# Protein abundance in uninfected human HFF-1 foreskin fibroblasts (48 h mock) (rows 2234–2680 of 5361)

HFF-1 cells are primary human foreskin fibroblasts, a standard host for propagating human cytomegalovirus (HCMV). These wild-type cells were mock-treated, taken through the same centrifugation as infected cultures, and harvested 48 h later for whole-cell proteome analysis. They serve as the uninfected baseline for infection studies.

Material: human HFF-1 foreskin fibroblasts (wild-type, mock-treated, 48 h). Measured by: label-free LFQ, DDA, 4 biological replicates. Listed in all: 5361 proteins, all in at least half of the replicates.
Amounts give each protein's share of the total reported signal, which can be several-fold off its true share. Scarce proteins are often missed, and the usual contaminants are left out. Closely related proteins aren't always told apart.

gene	amount (ppm)
TUBGCP2	40
MOB1A	40
APP	40
CISD1	40
UBE2D3/UBE2D2	40
NDRG1	40
OCC1	40
ITSN1	40
FILIP1L	40
WDR5	40
EMC2	40
TBRG4	40
WDR43	40
NT5DC2	40
CASK	40
RBM15	40
MRPL49	40
GPX7	40
KDM1A	40
MACROH2A2	40
MRPL11	40
LLGL1	40
MRPL44	40
KATNAL2	40
CHERP	40
ASAP1	39
SEPTIN8	39
UBR5	39
PPIL3	39
ARID1A	39
EPB41L3	39
LIMS1	39
KRR1	39
PDP1	39
RFC5	39
DPP9	39
ARHGEF7	39
MCRIP1	39
PELO	39
NUFIP2	39
ADNP	39
EXOC8	39
RBM26	39
FAHD1	39
LARP7	39
GLIPR2	39
IPO11	39
CLASP1	39
ASCC2	39
CSTF1	39
NCAPG	39
CARS2	39
SNX12	38
PEAK1	38
ATOX1	38
AQR	38
YIF1B	38
NOL6	38
FAM50A	38
BCAP29	38
TRPV2	38
PYCARD	38
TGOLN2	38
PPIH	38
CNOT9	38
ALDH6A1	38
UBE3C	38
DIP2B	38
IFIT1	38
BIN1	38
PAPOLA	38
TMEM11	38
HEBP2	38
PI4KA	38
EIF2B1	38
ANKLE2	38
ZC3H7B	38
TOM1	37
CZIB	37
AAAS	37
ABCF3	37
CNOT3	37
POLR2C	37
PPID	37
ACTR1B	37
CEBPZ	37
UBXN1	37
SORD	37
MGST1	37
ARSB	37
NDUFA5	37
RRP1B	37
MRPL13	37
DNASE2	37
BMS1	37
NDUFB3	37
PTRH2	37
JAK1	37
CHCHD6	37
DDAH2	37
GATAD2B	37
PURA	36
FAT4	36
MAN1B1	36
GPR107	36
MAPK7	36
GCLM	36
UBE2K	36
GTF2F1	36
VBP1	36
UBE2Z	36
DRAP1	36
ACADSB	36
DNAJB12	36
ALG5	36
DHX36	36
SLFN5	36
GSDME	36
COMMD9	36
OSBPL5	36
LPCAT2	36
SEH1L	36
ELP1	36
UTP15	36
LPCAT1	35
RABGAP1	35
WASH3P/WASH2P	35
RBM10	35
UBE4B	35
PLEKHA5	35
BROX	35
ENPP1	35
IAH1	35
DDX3Y	35
RRAGA/RRAGB	35
PAF1	35
ACP1	35
DDX47	35
PIEZO1	35
PLCG1	35
ANKRD17	35
NFU1	35
NFIC	35
AP3S1	35
ERAP2	35
PTK2	35
PAWR	35
MRPL28	35
EXOC1	35
TFIP11	35
ACADS	35
VPS11	35
HSPB7	35
GTF2F2	35
TSR1	35
IFIT5	35
CCDC22	34
DDX56	34
FRMD6	34
ACP2	34
PSPH	34
RPL7L1	34
NDUFA11	34
DPP7	34
ISOC2	34
DNAJA3	34
CTIF	34
PPP6R3	34
TIMM13	34
ADI1	34
PGP	34
MTA1	34
BCCIP	34
ARHGAP29	34
PARN	34
TOLLIP	34
SMAD3	34
YME1L1	34
PSMD9	34
RPAP3	34
HECTD1	34
UFSP2	34
DCP1A	34
ARHGEF10	34
NFS1	34
GNPNAT1	34
IGFBP5	34
EIF2AK4	34
TRMT10C	34
TMED1	34
CPSF3	34
ATG3	33
CCDC93	33
TCF25	33
SMARCD2	33
DERA	33
MPST	33
SLC25A22	33
RBM12B	33
OGFR	33
NUCKS1	33
CDC42EP1	33
MT-ATP6	33
MPHOSPH10	33
TEAD1/TEAD4	33
PIK3R4	33
GTPBP1	33
AKAP9	33
SMARCA1	33
AUP1	33
TOR1A	33
LRRC40	33
PUS7	33
LYAR	33
NECTIN2	33
NOL11	33
DRG2	33
COG3	33
MGAT2	33
MICAL2	33
ROCK1	33
NEDD1	33
ARHGAP35	33
UBXN4	33
ELAC2	33
RIPK1	33
RAVER1	33
DARS2	33
FHIP2A	33
GOLT1B	33
SCAF8	32
TRIP10	32
FHL3	32
AIDA	32
PPP1R8	32
AGA	32
LANCL1	32
HMBS	32
PTP4A2	32
DNAJC9	32
NT5DC3	32
RAB35	32
DAPK3	32
CYBC1	32
PDLIM2	32
RBM28	32
ARFGAP2	32
LIG3	32
ATAD1	32
GPAA1	32
FBLL1	32
RPP30	32
PDCD4	32
GALNT5	32
DOCK1	32
ALDH3A2	32
EXOSC7	32
PDCL3	32
LSM8	32
ARF5	32
FAF1	32
BCAR1	32
ALDH16A1	32
DFFA	32
IRGQ	32
CHID1	31
LARP4	31
MRPS35	31
CDC42BPA	31
DAZAP1	31
RB1	31
EIF2B5	31
DENR	31
CYP27A1	31
PIGK	31
ANTXR1	31
MT-ND5	31
SLC35E1	31
KIFBP	31
VPS28	31
PTRHD1	31
RFC4	31
UTP14A	31
NHERF1	31
VAC14	31
NUMB	31
H3C15/H3C1/H3-4	31
SERPINB2	31
RRAGC/RRAGD	31
NDUFB11	31
IDH3G	31
SCAMP2	31
FAM91A1	31
EHBP1	31
MIX23	31
WDR3	31
UBA3	31
SUSD2	31
CD276	30
RBM17	30
SLC20A2	30
EMC3	30
IKBKB	30
NF1	30
MRPS31	30
RAB13	30
UHRF1	30
ATP6V1F	30
SCO1	30
EXOC6B	30
NGDN	30
CACNA2D1	30
CLPB	30
MRPS23	30
POGLUT1	30
MRRF	30
HIBCH	30
COG5	30
BICD2	30
STK38	30
GRAMD2B	30
OS9	30
WDR11	30
NCAPH	30
UBE2O	30
MOSPD2	30
CTTNBP2NL	30
NR3C1	30
MECP2	30
NFKB1	30
SMPD4	30
MRPL16	30
KPNA1	30
SF3B5	30
CLPTM1L	30
MRPL45	30
TMEM30A	30
VIRMA	30
ME1	30
GYS1	30
PATL1	30
ZC3H11A	29
STK3	29
ALDH1L1	29
CRIP2	29
THOC1	29
APLP2	29
PTGES2	29
CMAS	29
ATP11C	29
CPQ	29
ACAD11	29
ANLN	29
CEMIP2	29
RRM2	29
RPA3	29
MCCC2	29
RIOX2	29
PPAN	29
THUMPD1	29
YARS2	29
UBFD1	29
WASL	29
MPDU1	29
NDUFS8	29
SPR	29
PUS1	29
NME3	29
GLT8D1	29
PPP2R5E	29
NAA25	29
CPSF2	29
SPIN1	29
SHC1	29
RIPOR1	29
Q6ZSR9	29
SRSF5	29
SLC38A10	29
VPS16	29
IRAG1	29
SYNJ2BP	29
OSGEP	29
VWA8	29
TBC1D10B	28
TMEM87A	28
COG1	28
VTI1B	28
ECM1	28
AACS	28
MYPN	28
EXOSC2	28
CTDP1	28
DHX38	28
ATP1B1	28
SF3B4	28
MPC2	28
PTPN12	28
GABARAPL1	28
GUK1	28
AASDHPPT	28
RAB5A	28
XAB2	28
PTPRK	28
VPS39	28
PBK	28
AKAP8	28
MEPCE	28
ARHGEF12	28
UBA7	28
POLR1A	28
LCLAT1	28
ACOT13	28
TRRAP	28
SLC7A5	28
CBS	28
NEU1	28
GCC2	28
DDB2	28
TACC1	28
PPCS	28
RPA2	28
INTS1	28
ABHD14B	28
TRIM22	28
RDH10	28
APPL1	28
RIN1	28
DCXR	28
TBC1D5	27
DENND10/DENND10P1	27
UBA5	27
DDX41	27
AKAP13	27
C11orf68	27
MMGT1	27
ENSA	27
GAK	27
RPL36AL	27
TBK1	27
MPDZ	27
PSMG1	27
COA3	27
CCDC50	27
SIN3A	27
FTO	27
SYNJ2	27
GHITM	27